== A0A5F5PSP3, Isoform of A0A9L0SDG9, Ig-like domain-containing protein in Equus caballus ==

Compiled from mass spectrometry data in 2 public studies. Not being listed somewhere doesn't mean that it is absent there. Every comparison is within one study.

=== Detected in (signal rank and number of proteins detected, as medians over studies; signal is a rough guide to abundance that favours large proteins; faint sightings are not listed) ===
  right atrium | rank 220 of 3000 (1 study)
  left atrium | rank 270 of 3100 (1 study)
  endometrium | rank 240 of 2000 (1 study)
  left ventricle | rank 580 of 2700 (1 study)